# Vitis vinifera VIT_11s0149g00030 (Transmembrane 9 superfamily member) [F6HCJ7]

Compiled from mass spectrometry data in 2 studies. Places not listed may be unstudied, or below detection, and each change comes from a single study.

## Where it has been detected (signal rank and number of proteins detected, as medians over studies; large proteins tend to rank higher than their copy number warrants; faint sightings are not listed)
leaf petiole (Vitis vinifera with Grapevine red blotch virus) [no. 1400 of 4000 (1 study)]
berry mesocarp [no. 860 of 1400 (1 study)]
leaf petiole [no. 1500 of 3900 (1 study)]
young leaf [no. 1600 of 2400 (1 study)]
young leaf (Vitis vinifera with Grapevine red blotch virus) [no. 1700 of 2400 (1 study)]

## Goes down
berry mesocarp of Niagara Rosada grapevine | veraison vs pre-veraison | 5-fold (n=3)
berry mesocarp of Niagara Rosada grapevine | post-veraison vs pre-veraison | 9.4-fold (n=3)